LOC123098013 (Complex 1 LYR protein domain-containing protein) in Triticum aestivum [W5DWP7]

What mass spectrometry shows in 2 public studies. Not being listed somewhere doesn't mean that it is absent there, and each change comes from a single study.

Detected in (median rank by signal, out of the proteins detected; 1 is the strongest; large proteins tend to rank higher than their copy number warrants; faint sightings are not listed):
- leaf — no. 780 of 4100 (1 study)
- root — no. 3600 of 6100 (1 study)

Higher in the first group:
- leaves of hydroponically grown wheat seedlings (cultivar Leningradskaya 6); drought (20% PEG-6000, 8 days) vs control: 1.4× (n=3)